== Cavia porcellus AFM Uncharacterized protein ==

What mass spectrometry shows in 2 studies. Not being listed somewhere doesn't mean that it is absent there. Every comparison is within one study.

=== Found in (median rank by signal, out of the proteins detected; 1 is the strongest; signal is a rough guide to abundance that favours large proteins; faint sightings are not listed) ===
- choroid  #2500 of 6700 (1 study)
- sclera  #2800 of 6100 (1 study)

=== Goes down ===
- aortic constriction plus isoproterenol heart failure vs sham control [left ventricle free wall of guinea pig hearts]: 1.4× (n=4)